# Ubiquitin-conjugating enzyme E2 N (UBE2N) in Macaca fascicularis

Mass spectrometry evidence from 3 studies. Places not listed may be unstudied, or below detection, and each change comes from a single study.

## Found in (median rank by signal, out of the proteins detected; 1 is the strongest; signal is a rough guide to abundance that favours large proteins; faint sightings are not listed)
spinal cord: #380 of 5200 (1 study)
cerebral cortex: #480 of 5300 (1 study)
liver: #580 of 4300 (1 study)

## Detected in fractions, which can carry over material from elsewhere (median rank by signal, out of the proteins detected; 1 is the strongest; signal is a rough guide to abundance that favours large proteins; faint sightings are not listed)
cerebral cortex, synaptosomes: #180 of 7900 (1 study)